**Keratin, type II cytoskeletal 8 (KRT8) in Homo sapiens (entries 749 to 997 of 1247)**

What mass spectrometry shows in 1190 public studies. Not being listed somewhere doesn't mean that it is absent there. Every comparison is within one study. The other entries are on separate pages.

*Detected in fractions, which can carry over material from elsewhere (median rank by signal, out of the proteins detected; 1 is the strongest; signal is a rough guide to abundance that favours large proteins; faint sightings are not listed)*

* HEK293T cells, mitoribosomes | no. 160 of 580 (1 study)
* ascites, extracellular vesicles | no. 280 of 1600 (2 studies, 140 to 420)
* HUVEC, extracellular vesicles (Homo sapiens with Zika virus) | no. 180 of 660 (1 study)
* caudate nucleus, extracellular vesicles | no. 210 of 840 (1 study)
* amniotic epithelial cells, culture medium | no. 220 of 890 (1 study)
* AGS cells, extracellular vesicles (Homo sapiens with Helicobacter pylori) | no. 300 of 1600 (1 study)
* seminal plasma, extracellular vesicles | no. 390 of 2200 (1 study)
* PC-3 cells, extracellular vesicles | no. 490 of 3600 (1 study)
* DOK cells, migrasomes | no. 400 of 2300 (1 study)
* retina, lysis buffer extract | no. 560 of 4400 (1 study)
* prefrontal cortex, extracellular vesicles | no. 240 of 820 (1 study)
* Man-13 embryonic stem cells, culture medium | no. 430 of 2300 (1 study)
* amniotic fluid, extracellular vesicles | no. 540 of 3400 (3 studies, 460 to 610)
* middle frontal gyrus, membranes | no. 390 of 1700 (1 study)
* liver, microsomes | no. 620 of 3800 (1 study)
* AGS cells, extracellular vesicles | no. 400 of 1400 (1 study)
* HEK293F cells, microsomes | no. 670 of 3500 (1 study)
* HEK293 cells, polysome fractions 9-10 | no. 620 of 2900 (1 study)
* HEK293F cells, cytoplasm | no. 890 of 5700 (1 study)
* K562 cells, mitochondria soluble fraction | no. 550 of 2200 (1 study)
* fibroblasts, culture medium | no. 510 of 1700 (1 study)
* ARPE-19 cells, early endosomes | no. 650 of 2600 (1 study)
* retina, RIPA buffer extract | no. 870 of 4600 (1 study)
* brain white matter, myelin | no. 870 of 4600 (1 study)
* HEK293 cells, nucleoplasm | no. 780 of 3400 (1 study)
* engineered vascular tissue, ECM-enriched extract (guanidine) | no. 1800 of 7800 (1 study)

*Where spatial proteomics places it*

* chromatin | CFBE41o- cells
* actin cytoskeleton, cytosol | HEK293 cells
* nucleus | U2OS cells
* ribosome | SGBS adipocytes

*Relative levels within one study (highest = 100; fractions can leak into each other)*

* MCF7 cells 100, LCC2 cells 62, SK-BR-3 cells 60, HCC1954 cells 44, down to BT-549 cells 17
* MCF7 cells 100, HCC1419 cells 83, T47D cells 70, CAL-51 cells 45, down to SUM149PT cells 21
* SUM185PE cells 100, HCC1937 cells 80, MDA-MB-468 cells 71, HCC1599 cells 62, down to BT-549 cells 26
* BxPC-3 cells 100, PANC-1 cells 96, HPNE cells 21
* embryoid bodies 100, induced pluripotent stem cells 38, foreskin fibroblasts 9
* HT-29 cells 100, induced pluripotent stem cells 13, RKO cells 6
* embryoid bodies 100, embryonic stem cells 62, foreskin fibroblasts 32
* embryoid bodies 100, embryonic stem cells 29, foreskin fibroblasts 22
* MCF7 cells 100, T47D cells 75, BT-20 cells 32, HCC1937 cells 32, down to MDA-MB-415 cells 6
* AsPC-1 cells 100, PL45 cells 61, MIA PaCa-2 cells 22, Hs 766T cells 12
* 2102Ep cells 100, embryonic stem cells 40, foreskin fibroblasts 1
* lung alveoli 100, fibroblastic foci 32, mature scar 9
* MKN cells 100, NUGC cells 69, HFE cells 1
* iPSC-derived endothelial cells 100, induced pluripotent stem cells 29, HUVEC 1
* fractions of trophectoderm stem cells: whole 100, nanovesicles 51, extracellular vesicles 6
* CAL-33 cells 100, SK-N-AS cells 11, Jurkat cells 3, HEK293T cells 3
* SNU-182 cells 100, HuH-6 cells 78, Huh7 cells 50, Hep3B cells 47, down to SNU-387 cells 9
* MCF7 cells 100, A431 cells 31, NCI-H1975 cells 25, K562 cells 8, down to BLM cells 1
* colorectal cancer cell lines culture medium 100, pancreatic cancer cell lines culture medium 88, cancer-associated fibroblasts culture medium 44, lung cancer cell lines culture medium 36
* Panc 10.05 cells 100, HPAC cells 99, AsPC-1 cells 72, PANC-1 cells 44, down to MIA PaCa-2 cells 31
* SNU-182 cells 100, Huh-6 cells 78, Huh7 cells 51, HuH-1 cells 48, down to SNU-387 cells 9
* NCI-H23 cells culture medium 100, NCI-H1975 cells culture medium 48, NCI-H1437 cells culture medium 38
* PANC-1 cells 100, PANC-1 and stellate cell co-culture 88, pancreatic stellate cells 2
* PANC-1 cells 100, PANC-1 and stellate cell co-culture 97, pancreatic stellate cells 2
* KURAMOCHI cells 100, NIH:OVCAR-3 cells 54, JHOC-5 cells 28, CaOV3 cells 27, down to ES-2 cells 1
* gastric tumor tissue 100, gastric tumor stroma 2, gastric tumor tissue immune cells 1
* T47D cells mitochondria 100, MDA-MB-231 cells mitochondria 11, MCF-12F cells mitochondria 4
* K562 cells 100, MOLM-16 cells 4, NOMO-1 cells 2
* MCF10A cells 100, MDA-MB-231 cells 95, BT-549 cells 1
* fractions of HEK293T cells: REEP5-positive ER membrane vesicles 100, microsomes 11, whole 5
* fractions of HEK293T cells: SEC61b-positive ER membrane vesicles 100, microsomes 13, whole 8
* fractions of MDA-MB-231 cells: blebbisomes 100, small extracellular vesicles 89, large extracellular vesicles 86, motile vesicles 47

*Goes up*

* human 1BR3-hTERT immortalized fibroblasts | 6 Gy irradiation (48 h) vs untreated, in PBRM1 knockout cells | 2.1-fold (n=2)
* human A375 melanoma cells | gemcitabine (20 nM, 24 h) vs untreated | 1.9-fold (n=3)
* human A375 melanoma cells | riboflavin-deficient vs 1 µM riboflavin medium, 144 h | 2.6-fold (n=5)
* human A549 lung adenocarcinoma cells pre-treated with interferon alpha | RTCB knockout vs non-targeting control, both pre-treated with interferon alpha | 1.7-fold (n=4)
* human A549-ACE2 cells | SARS-CoV-2 infection (24 h) vs mock | 1.6-fold (n=4)
* human ASC/TERT1 adipose-derived mesenchymal stem cells carrying an empty vector | osteogenic induction for 14 days vs growth medium (day 0), mock control cells | 12-fold (n=3)
* human ASC/TERT1 adipose-derived mesenchymal stem cells carrying a control shRNA vector | osteogenic induction for 14 days vs growth medium (day 0), control shRNA cells | quantified only in shCtrl day 14 (n=3)
* primary normal human bronchial epithelial cells (NHBE) grown in culture | SARS-CoV infection vs mock, both vehicle-treated | 1.5-fold (n=6)
* primary normal human bronchial epithelial cells (NHBE) grown in culture | SARS-CoV-2 infection vs mock, both vehicle-treated | 2-fold (n=6)
* colorectal cancer patient-derived organoid cells expanded in culture | interferon gamma (600 ng/ml, 48 h) vs DMSO vehicle control | 1.6-fold (n=3)
* embryoid bodies differentiated from human hi12 iPSCs vs human hi12 induced pluripotent stem cells | embryoid bodies vs iPSCs | 2.6-fold (n=3)
* embryoid bodies differentiated from human H9 embryonic stem cells vs human H9 embryonic stem cells | embryoid body differentiation vs undifferentiated stem cells | 1.6-fold (n=3)
* embryoid bodies differentiated from human HS980 embryonic stem cells vs human HS980 embryonic stem cells | embryoid body differentiation vs undifferentiated stem cells | 3.3-fold (n=3)
* esophageal biopsies from humans | Barrett's esophagus vs normal esophagus | 26-fold (n=5)
* human gingival fibroblasts cultured in vitro | HSV-1 infection 72 h vs 0 h | 1.6-fold (n=3)
* patient-derived GNS166 glioma stem cells cultured as adherent neural stem cell cultures | 5 µM FRB56 vs untreated | 1.6-fold (n=4)
* human HAP1 cells | USP18 knockout vs wild type, both treated with IFN | quantified only in KO + IFN (n=3)
* human HCC827 lung adenocarcinoma cells | gefitinib-resistant HCC827/GR vs parental HCC827 | 2.9-fold (n=3)
* human HCT116 colon cancer cells | 40 µM berberine vs DMSO control | 2.4-fold (n=3, technical repeats)
* human HEK293 Flp-In T-REx cells with tetracycline-induced KRAS-APEX2 fusion | KRAS G13D vs wild-type KRAS expression | 1.7-fold (n=3)
* human HEK293 cells | ATP5F1B knockout vs wild type | 3.7-fold (n=3)
* human HEK293 wild-type cells | hypoxia (1% O2, 1 week) vs normoxia (21% O2) | 2.7-fold (n=3)
* human HEK293T cells | chronic heat stress 39 °C for 4 days vs 37 °C, wild type | 1.8-fold (n=3)
* human HEK293T cells | chronic heat stress 39 °C for 4 days vs 37 °C, Hsp90α knockout | 2.5-fold (n=3)
* human HEK293T cells | chronic heat stress 39 °C for 4 days vs 37 °C, Hsp90β knockout | 3.9-fold (n=3)
* human Hep3B hepatoma cells with endogenous PNPLA3 (HiBiT-tagged) | PNPLA3-I148M vs wild-type PNPLA3 | 1.5-fold (n=8)
* human Hep3B hepatoma cells with endogenous PNPLA3 (HiBiT-tagged) | PNPLA3-I148M vs wild-type PNPLA3, both treated with oleic acid for 16 h | 1.4-fold (n=8)
* human induced pluripotent stem cells undergoing hepatogenic differentiation | day 12 of hepatogenic differentiation vs day 0 undifferentiated | 3.1-fold (n=4)
* human induced pluripotent stem cells undergoing hepatogenic differentiation | day 12 of HC3X differentiation vs day 0 undifferentiated | 2.3-fold (n=4)
* human induced pluripotent stem cells undergoing hepatogenic differentiation | day 20 of HC3X differentiation vs day 0 undifferentiated | 2.9-fold (n=4)
* hepatic progenitor cells (day 9 of differentiation) derived from human embryonic stem cells | HNF4A SUMO consensus motif mutant (K365R, D367A) vs wild type, at day 9 | 1.6-fold (n=4)
* human HFFF-TERT fibroblasts, cell-surface glycoprotein enrichment | vaccinia virus infection (18 h) vs mock | 3.7-fold (n=2)
* proteinase K-resistant amyloid-enriched pellet from human HT1197 bladder cancer cells | formic acid vs water resuspension of the pellet | 3.3-fold (n=3)
* human HT29 colorectal cancer cells | PHD2 and GSTP1 double knockout vs control | 1.7-fold (n=3)
* human hTERT RPE-1 retinal pigment epithelial cells | ionizing radiation-induced senescence vs proliferating cells | 4.6-fold (n=4)
* human Huh7.5 hepatoma cells transduced with lentivirus | dengue virus 2 infection vs mock, in empty-vector control cells | 1.9-fold (n=5)
* induced hepatocytes differentiated from human iPSCs in culture vs human induced pluripotent stem cells | induced hepatocytes vs iPSCs, both control | 6.2-fold (n=5)
* laser-microdissected inner epidermis (excluding stratum corneum) of human skin biopsies | lesional vs non-lesional skin of psoriasis patients | 7.3-fold (n=8)
* laser-microdissected inner epidermis (excluding stratum corneum) of human skin biopsies | lesional psoriasis skin vs healthy control skin | 11-fold (n=8)
* human iPSC-derived endothelial cells vs human induced pluripotent stem cells | iPSC-derived endothelial cells (day 21) vs undifferentiated iPSCs | 3.4-fold (n=3)
* human induced pluripotent stem cells differentiated into keratinocytes in culture | day 17 of differentiation vs day 0 | 17-fold (n=5)
* human Ff-I01 iPSCs differentiated into hepatocyte-like cells in 2D culture | day 4 of differentiation vs day 0 iPSCs | 5.4-fold (n=2)
* human Ff-I01 iPSCs differentiated into hepatocyte-like cells in 2D culture | day 7 of differentiation vs day 0 iPSCs | 11-fold (n=3)
* human Ff-I01 iPSCs differentiated into hepatocyte-like cells in 2D culture | day 9 of differentiation vs day 0 iPSCs | 9.5-fold (n=3)
* human Ff-I01 iPSCs differentiated into hepatocyte-like cells in 2D culture | day 11 of differentiation vs day 0 iPSCs | 7.6-fold (n=3); this study has 3 more such comparisons
* human K029A melanoma cells | chronic BRAF-inhibitor resistant vs parental, both DMSO-treated | 7.2-fold (n=3)
* human K562 cells with SNORD127 gene inactivated | PMA vs untreated, in SNORD127-inactivated cells | 5.1-fold (n=3)
* human K562 cells with SNORD98 gene inactivated | PMA vs untreated, in SNORD98-inactivated cells | 4.3-fold (n=4)
* human K562 cells with SNORD91A gene inactivated | PMA vs untreated, in SNORD91A-inactivated cells | 4.9-fold (n=4)
* human K562 leukemia cells | CDS2 knockout vs control sgRNA | 1.8-fold (n=4)
* human K562 chronic myeloid leukemia cells and their imatinib-resistant derivative ImR | imatinib-resistant ImR vs parental K562, both drug-free | 1.5-fold (n=4)
* adjacent non-tumour kidney tissue from patients with chromophobe renal cell carcinoma | chromophobe renal cell carcinoma tumour vs adjacent healthy kidney tissue | 2.8-fold (n=10)
* formalin-fixed paraffin-embedded kidney transplant biopsies from patients | polyomavirus BK nephropathy vs stable graft function control | 2.6-fold (n=5, technical repeats)
* RIPA-soluble protein fraction of human liver tissue | severe alcohol-related hepatitis vs healthy liver | 2.8-fold (n=11)
* RIPA-soluble protein fraction of human liver tissue | alcohol-related cirrhosis vs healthy liver | 1.8-fold (n=11)
* RIPA-soluble protein fraction of human liver tissue | severe alcohol-related hepatitis vs alcohol-related cirrhosis | 1.6-fold (n=12)
* liver biopsies from adults | NASH vs healthy liver | 4.1-fold (n=4)
* human LNCaP prostate cancer cells vs human RWPE-1 benign prostate epithelial cells | LNCaP prostate cancer cells vs benign RWPE-1 cells, both in MEM | 1.6-fold (n=3)
* human LNCaP cells grown in charcoal-stripped serum medium | 10 nM R1881 vs ethanol vehicle | 6-fold (n=3)
* human LNCaP cells | compound T (48 h) vs DMSO | 2.1-fold (n=3)
* surgically resected lung tissue from lung adenocarcinoma patients | lung adenocarcinoma vs matched adjacent normal lung | 1.8-fold (n=22)
* formalin-fixed paraffin-embedded non-small cell lung cancer tissue | lung adenocarcinoma vs squamous cell carcinoma | 2.6-fold (n=14)
* human MCF-7 breast cancer cells FACS-sorted from 3D spheroids | co-culture with neural progenitor cells vs spheroids alone | 1.4-fold (n=4)
* human MDA-MB-231 breast cancer cells | palbociclib (7 days) vs DMSO, in serum-containing medium | 3.4-fold (n=2)
* human MDA-MB-231 breast cancer cells | palbociclib (7 days) vs DMSO, serum-free medium for the last 24 h | 2.9-fold (n=3)
* serum-free culture medium of human MDA-MB-231 breast cancer cells | palbociclib (7 days) vs DMSO | 3.4-fold (n=3)
* primary human myotubes differentiated in culture from skeletal muscle myoblasts in serum-free medium | day 10 vs day 1 of differentiation, without IGF1 | 3.1-fold (n=4)
* primary human myotubes differentiated in culture from skeletal muscle myoblasts in serum-free medium | day 10 vs day 1 of differentiation, with IGF1 | 1.9-fold (n=4)
* human PANC-1 pancreatic cancer cells | RMC-7977 (168 h) vs DMSO | 2-fold (n=3)
* pancreatic cells differentiated in vitro from human embryonic stem cell line HUES8 | day 59 duct-like organoids vs day 13 pancreatic progenitors | 1.6-fold (n=3)
* human PaTu-8902 pancreatic cancer cells | 500 nM brequinar (7 days) vs DMSO | 1.5-fold (n=3)
* human PaTu-8902 pancreatic cancer cells | 5 uM brequinar (7 days) vs DMSO | 1.9-fold (n=3)
* human PaTu-8988T pancreatic cancer cells | 5 uM brequinar (24 h) vs DMSO | 1.3-fold (n=3)
* human PC-3 prostate cancer cells | long-term zinc treatment vs untreated | 2.9-fold (n=3)
* human PC3 prostate cancer cells vs human RWPE-1 benign prostate epithelial cells | PC3 prostate cancer cells vs benign RWPE-1 cells, both in MEM | 1.8-fold (n=3)
* prostate tissue from men after radical prostatectomy | prostate cancer (all five grades pooled) vs benign prostatic hyperplasia | 1.6-fold (n=5)
* human induced pluripotent stem cell-derived retinal pigment epithelium monolayers | 12 h after enzymatic dissociation vs undissociated monolayer | 1.3-fold (n=3)
* human RPE1 cells arrested in G1 with palbociclib | palbociclib 6 days vs 2 days | 1.7-fold (n=3)
* human RPE1 cells arrested in G1 with palbociclib | palbociclib alone (enlarged) vs palbociclib plus Torin1 for 6 days | 1.4-fold (n=3)
* in vitro differentiated human SGBS adipocytes | 10 µM TBBPA vs DMSO (8 days) | 1.8-fold (n=4)
* in vitro differentiated human SGBS adipocytes | 10 µM TCBPA vs DMSO (8 days) | 1.7-fold (n=4)
* sputum of people with cystic fibrosis | ELX/TEZ/IVA treatment vs baseline before treatment | 2-fold (n=23)
* human SUM159 breast cancer cells | MZ1-resistant vs parental | 4.8-fold (n=4)
* human naive pluripotent stem cells differentiated in 2D culture toward trophectoderm | 2% DMSO vs N2B27 medium without DMSO | 1.8-fold
* human U251 glioblastoma cells under continuous temozolomide treatment | temozolomide for 21 days vs untreated | 1.9-fold (n=5)
* chromatin fraction of human U2OS cells | H2O2 (20 min) vs untreated | 1.6-fold (n=4)
* chromatin fraction of human U2OS cells | H2O2 (60 min) vs untreated | 1.6-fold (n=4)
* urine of adult people | CKD stage 3 vs healthy controls | 4.7-fold (n=6)
* urine of adult people | CKD stage 5 vs healthy controls | 3.1-fold (n=6)
* urine of people in living kidney transplantation | recipients 4 weeks after transplantation vs donors before transplantation | 3.8-fold (n=23)
* human VCaP prostate cancer cells after 2 days in hormone-deprived medium | 1 nM R1881 for 14 h vs DMSO | 1.5-fold (n=3)
* human VCaP prostate cancer cells after 2 days in hormone-deprived medium | 1 nM R1881 for 28 h vs DMSO | 1.6-fold (n=3)
* human WERI-RB1 retinoblastoma cells | etoposide-resistant WERI-ETOR vs parental WERI-RB1 | 5.3-fold (n=5)
* human WI-38 fibroblast cells | aging vs control | 2.4-fold

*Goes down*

* human 22Rv1 prostate cancer cells | long-term zinc treatment vs untreated | 3.2-fold (n=3)
* human 22Rv1 prostate cancer cells vs human RWPE-1 benign prostate epithelial cells | 22Rv1 prostate cancer cells vs benign RWPE-1 cells, both in MEM | 2.7-fold (n=3)
* human 22Rv1 prostate cancer cells expressing CRISPRi | PTGES3 CRISPRi knockdown vs control sgRNA | 1.6-fold (n=3)
* human A1847 ovarian cancer cells | dBET6-resistant vs parental | 4.4-fold (n=4)
* human A1847 ovarian cancer cells | thalidomide-degrader-resistant vs parental | 5.5-fold (n=4)
* human A375 melanoma cells | gemcitabine plus JNK-IN-8 vs gemcitabine alone | 1.7-fold (n=3)
* human bone marrow-derived mesenchymal stromal cells expanded in culture | adipogenic differentiation (14 days) vs undifferentiated | 2.1-fold (n=5)
* human BT-549 breast cancer cells vs human MCF-10A breast epithelial cells | BT-549 triple-negative breast cancer cells vs non-tumorigenic MCF-10A cells | 220-fold (n=9)
* human C3A hepatocellular carcinoma cells | 3D culture vs 2D culture | 2.6-fold (n=3)
* human Caki-1 clear cell renal carcinoma cells | ERRα shRNA knockdown vs control shRNA | 1.9-fold (n=3)
* human cerebral organoids derived from stem cells | day 25 vs day 0 of differentiation | 3.1-fold (n=4)
* human cerebral organoids derived from stem cells | day 43 vs day 0 of differentiation | 5.9-fold (n=4)
* human cerebral organoids derived from stem cells | day 70 vs day 0 of differentiation | 6.3-fold (n=4)
* human cerebral organoids derived from stem cells | day 120 vs day 0 of differentiation | 6.8-fold (n=4)
* extracellular vesicles isolated from the interstitium of human colon tissue | colon tumour vs non-tumour mucosa | 2.7-fold (n=10)
* 10-week cortical organoids differentiated from human induced pluripotent stem cells vs human induced pluripotent stem cells (UCLiOO017-A-1 line) | cortical organoids (IDMA medium) vs undifferentiated iPSCs | 200-fold (n=3)
* 10-week cortical organoids differentiated from human induced pluripotent stem cells vs human induced pluripotent stem cells (UCLiOO017-A-1 line) | cortical organoids (BrainPhys medium) vs undifferentiated iPSCs | 58-fold (n=3)
* mitochondria isolated from cultured human cells | STOML2 knockout vs wild type | 1.7-fold (n=3)
* human neural stem cells differentiated in culture for 14 days vs human neural stem cells in culture | 14 days of differentiation (PBS) vs undifferentiated | quantified only in undifferentiated (n=3)
* human EW-7 Ewing sarcoma cells with doxycycline-inducible EWSR1-FLI1 shRNA | doxycycline-induced EWSR1-FLI1 knockdown vs untreated | 1.9-fold (n=3)
* human Flp-In T-REx HEK293 cells inducibly expressing V5-FLAG-tagged GCase or empty vector | L444P GCase overexpression vs empty vector | 1.8-fold (n=2)
* human HEK293 Flp-In T-REx cells | ATP5MG-tFT expression vs no fusion protein | 2-fold (n=4)
* NP-40-insoluble fraction of human IMR90 lung fibroblasts | replicative senescent vs proliferative | 7.5-fold (n=4)
* NP-40-insoluble fraction of human IMR90 lung fibroblasts | replicative senescent vs proliferative, both ATP-supplemented | 9.3-fold (n=4)
* NP-40-soluble fraction of human IMR90 lung fibroblasts | replicative senescent vs proliferative, both ATP-supplemented | quantified only in Proliferative ATP (n=4)
* total lysate of human IMR90 lung fibroblasts | replicative senescent vs proliferative | 6.8-fold (n=4)
* human IMR90 lung fibroblasts | replicative senescent vs proliferative cells | 2.2-fold (n=4)
* human IMR90 lung fibroblasts | replicative senescence vs proliferative, both treated with 8 uM Bortezomib for 4 h | 1.6-fold (n=4)
* human hiPSC-derived Ngn2-induced neurons vs human hiPSCs | Ngn2-induced neurons (18 days) vs hiPSCs | 30-fold (n=2)
* human iPSC-derived NGN2-induced glial-free excitatory neurons (igNeurons) differentiated from iPSCs | 9 days of differentiation vs undifferentiated iPSCs | 9.7-fold (n=3)
* human iPSC-derived NGN2-induced glial-free excitatory neurons (igNeurons) differentiated from iPSCs | day 40 neurons vs undifferentiated iPSCs | 9.8-fold (n=3)
* human iPSC-derived cells carrying doxycycline-inducible NGN2, cultured feeder-free | day 7 of neuronal induction vs undifferentiated iPSCs | 3-fold (n=3)
* human iPSC-derived cells carrying doxycycline-inducible NGN2, cultured feeder-free | day 14 of neuronal induction vs undifferentiated iPSCs | 4.9-fold (n=3)
* human iPSC-derived cardiomyocytes | day 60 vs day 5 of maturation, wild type | 2.8-fold (n=3)
* human iPSC-derived cardiomyocytes | day 60 vs day 5 of maturation, cTnC D65A mutant | 3.4-fold (n=3)
* human induced pluripotent stem cells differentiated into keratinocytes in culture | passage 0 vs day 17 of differentiation | 3.9-fold (n=5)
* human KOLF2.1J iPSCs differentiated into neurons in culture | day 3 of neuronal differentiation vs undifferentiated iPSCs | 2.9-fold (n=5)
* human KOLF2.1J iPSCs differentiated into neurons in culture | day 7 of neuronal differentiation vs undifferentiated iPSCs | 6-fold (n=5)
* human KOLF2.1J iPSCs differentiated into neurons in culture | day 10 of neuronal differentiation vs undifferentiated iPSCs | 12-fold (n=5)
* human KOLF2.1J iPSCs differentiated into neurons in culture | day 14 of neuronal differentiation vs undifferentiated iPSCs | 14-fold (n=5); this study has 2 more such comparisons
* human NGN3-inducible iPSC-derived neurons (NGN3m line) differentiated in culture | day 3 vs day 0 of doxycycline-induced NGN3 differentiation | 2.9-fold (n=3)
* human NGN3-inducible iPSC-derived neurons (NGN3m line) differentiated in culture | day 5 vs day 0 of doxycycline-induced NGN3 differentiation | 3.5-fold (n=3)
* human imatinib-resistant ImR K562 cells transduced with shRNA | LIN28A shRNA knockdown vs scrambled shRNA | 1.5-fold (n=3)
* liver tissue from patients with hepatocellular carcinoma | hepatocellular carcinoma tumor vs adjacent non-tumor tissue | 1.8-fold (n=124)
* fresh-frozen tumour tissue from patients with liver or bile duct cancers | hepatocellular carcinoma vs intrahepatic cholangiocarcinoma on normal liver | 3.5-fold (n=6)
* formalin-fixed paraffin-embedded liver tissue from patients with hepatocellular carcinoma | lymphocyte-rich hepatocellular carcinoma vs adjacent normal tissue | 1.6-fold (n=13)
* early-stage non-small cell lung cancer tumours | squamous cell carcinoma vs adenocarcinoma | 1.4-fold (n=32)
* early-stage non-small cell lung cancer tumours | large cell carcinoma vs adenocarcinoma | 1.5-fold (n=22)
* early-stage non-small cell lung cancer tumours | large cell neuroendocrine carcinoma vs adenocarcinoma | 1.5-fold (n=10)
* human MCF7 breast cancer cells | long-term estrogen-deprived (LTED) vs parental, both serum-starved and unstimulated | 1.6-fold (n=3)
* human MCF7 breast cancer cells | tamoxifen-resistant (TAMR) vs parental, both serum-starved and unstimulated | 2-fold (n=3)
* human MIA PaCa-2 pancreatic cancer cells | ERR1 shRNA vs scrambled shRNA | 2.2-fold (n=3)
* primary human myotubes differentiated in culture from skeletal muscle myoblasts in serum-free medium | IGF1 supplementation vs none, day 7 of differentiation | 1.7-fold (n=4)
* primary human myotubes differentiated in culture from skeletal muscle myoblasts in serum-free medium | IGF1 supplementation vs none, day 9 of differentiation | 1.5-fold (n=4)
* neural progenitor cells differentiated from human induced pluripotent stem cells vs human induced pluripotent stem cells | neural progenitor cells vs pluripotent stem cells | 1200-fold (n=6)
* 3D neural stem cell spheroids derived from human SBAD2 iPSCs by neural induction vs human SBAD2 induced pluripotent stem cells | day 21 neural stem cells vs day 0 iPSCs | 11-fold (n=5)
* culture supernatant of human N/TERT keratinocytes grown on fibronectin | HPV8-E7 wild type vs empty vector | quantified only in empty vector (n=6)
* formalin-fixed paraffin-embedded pancreas tissue from people | acinar cell carcinoma vs normal | 2.3-fold (n=9)
* formalin-fixed paraffin-embedded pancreas tissue from people | pancreatoblastoma vs normal | 2-fold (n=9)
* human SNU475 hepatocarcinoma cells | PRDX6 knockout vs wild type | 2.3-fold (n=4)
* human pluripotent stem cells differentiating into cerebral organoids | 4 days vs 0 min of differentiation | 1.5-fold (n=4)
* human pluripotent stem cells differentiating into cerebral organoids | 8 days vs 0 min of differentiation | 1.4-fold (n=4)
* tear fluid collected on Schirmer strips from human adults | Sjögren's syndrome dry eye vs healthy subjects | 2.8-fold (n=6)
* human UM-Chor1 chordoma cells expressing Cas9 | TBXT-inhibiting DARPin D4 vs control DARPin E3_5, both with non-targeting sgRNA | 7.3-fold (n=3)
* human UM-Chor1 chordoma cells expressing Cas9 | TBXT-inhibiting DARPin D4 vs control DARPin E3_5, both with IGFBP3 knockout | 7.8-fold (n=3)
* urothelial bladder cancer tissue from patients | stage T2-T3 grade 3 vs stage Ta grade 1 tumours | 2.1-fold (n=6)
* uterine fibroid tissue from women undergoing surgery vs uterine myometrium tissue from women undergoing surgery for uterine fibroids | fibroid vs myometrium | 1.9-fold (n=39)

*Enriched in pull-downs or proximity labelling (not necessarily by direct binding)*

* engineered vascular tissues (fibrin-based 3D hydrogels) from primary human aortic smooth muscle cells, deglycosylated | guanidine-extracted ECM-enriched fraction vs tissue lysis buffer soluble fraction | 7.3-fold (n=7)
* streptavidin pull-downs of BioID-labelled proteins from human Flp-In T-REx 293 cells | PIH1D1 BioID vs EGFP BioID, with FBS | 2.2-fold (n=3)
* streptavidin pull-downs of BioID-labelled proteins from human Flp-In T-REx 293 cells | RPAP3 BioID vs EGFP BioID, with FBS | 2.4-fold (n=3)
* streptavidin pull-downs of BioID-labelled proteins from human Flp-In T-REx 293 cells | RPAP3 BioID vs EGFP BioID, starvation | 2.3-fold (n=3)
* streptavidin pull-downs of BioID-labelled proteins from human Flp-In T-REx 293 cells | UXT BioID vs EGFP BioID, with FBS | 4.4-fold (n=3)
* streptavidin pull-downs of BioID-labelled proteins from human Flp-In T-REx 293 cells | UXT BioID vs EGFP BioID, starvation | 3.5-fold (n=3)
* tagged-bait pull-downs from human Flp-In T-REx 293 cells | ADAR1 p150 EAA mutant bait vs GFP control bait, no interferon | 2.3-fold (n=3)
* streptavidin pull-downs from human HCT116 cells | RPN11-tag pull-down vs untagged wild-type control, both crosslinked | 16-fold (n=2)
* streptavidin pull-downs from human HCT116 cells | RPN11-biotin pull-down vs untagged wild-type control, not crosslinked | 25-fold (n=2)
* anti-HA pull-downs from human HEK293 cells | P44L HA-N-MYC pull-down vs control pull-down | quantified only in P44L N-MYC (n=2)
* anti-GFP pull-downs from human HEK293 cells infected with ASFV | GFP-A151R pull-down vs GFP alone | 28-fold (n=3)
* anti-GFP pull-downs from human HEK293 cells | GFP-NRBP1 pull-down vs wild-type cells (no GFP), untreated | 2.9-fold (n=5, technical repeats)
* anti-GFP pull-downs from human HEK293 cells | GFP-NRBP1 pull-down vs wild-type cells (no GFP), both treated with 0.5 M sorbitol for 30 min | 3.1-fold (n=5, technical repeats)
* endogenous immunopurifications from human HEK293A cells | YAP1 antibody IP in parental cells vs YAP1 antibody IP in YAP1 knockout cells | 20-fold (n=3)
* streptavidin pull-downs of biotinylated proteins from human HEK293 Flp-In cells expressing TurboID-RNF10 vs streptavidin pull-downs of biotinylated proteins from human HEK293 Flp-In cells expressing TurboID-eGFP | TurboID-RNF10 (24 h) pull-down vs TurboID-eGFP (6 h induction) pull-down | 2.7-fold (n=3)
* human 293T cells expressing APEX2 alone or APEX2-tagged ER exit site components | APEX2-SEC12 vs APEX2 alone, in parental cells | 2.4-fold (n=4)
* human 293T cells expressing APEX2 alone or APEX2-tagged ER exit site components | APEX2-SEC16A vs APEX2 alone, in TECPR2 mutant cells | 2.1-fold (n=4)
* human 293T cells expressing APEX2 alone or APEX2-tagged ER exit site components | APEX2-SEC23A vs APEX2 alone, in TECPR2 mutant cells | 2.1-fold (n=4)
* streptavidin pull-downs of biotinylated proteins from human HEK293T cells | APEX2-HspB2 with equimolar HspB3 vs APEX2-NLS control | 4.7-fold (n=2)
* streptavidin pull-downs of APEX2-biotinylated proteins from human HEK293T cells | late endosome/lysosome APEX2 (LAMTOR1) vs cytosolic APEX2 (NES) | 4-fold (n=3)
* streptavidin pull-downs of APEX2-labelled proteins from human HEK293T cells expressing APEX2 fusion constructs | wild-type ZFP36L1-APEX2 pull-down vs GFP-APEX2 control | 2.4-fold (n=3)
* anti-FLAG pull-downs from human HEK293T cells | induced MC089-FLAG pull-down vs empty vector pull-down | quantified only in MC089 induced (n=4)
* anti-FLAG pull-downs from human HEK293T cells expressing dCas9 and a CXCR4-targeting gRNA | MCP-HSF1-VIRF2 pull-down vs unfused MCP pull-down | quantified only in HSF1-VIRF2 (n=4)
* anti-FLAG pull-downs from human HEK293T cells expressing dCas9 and a CXCR4-targeting gRNA | MCP-VIRF2-HSF1 pull-down vs unfused MCP pull-down | quantified only in VIRF2-HSF1 (n=4)
* anti-FLAG pull-downs from human HEK293T cells expressing dCas9 and a CXCR4-targeting gRNA | MCP-MLLx3-HSF1 pull-down vs unfused MCP pull-down | quantified only in MLLx3-HSF1 (n=4)
* anti-FLAG pull-downs from human HEK293T cells expressing dCas9 and a CXCR4-targeting gRNA | MCP-BEL1-VP16x2 pull-down vs unfused MCP pull-down | quantified only in BEL1-VP16x2 (n=4); this study has 3 more such comparisons